# Mus musculus Henmt1 (Small RNA 2'-O-methyltransferase)

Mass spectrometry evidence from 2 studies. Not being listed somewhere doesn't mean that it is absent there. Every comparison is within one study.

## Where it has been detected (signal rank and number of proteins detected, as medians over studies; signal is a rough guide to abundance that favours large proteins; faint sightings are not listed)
round spermatids; #4300 of 7000 (1 study)
testis; #5800 of 8400 (1 study)

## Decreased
round spermatids vs late diplotene spermatocytes [sorted male germ cells from mouse testis]: 1.8-fold (n=3)
early diplotene vs late pachytene spermatocytes [sorted male germ cells from mouse testis]: 2.8-fold (n=3)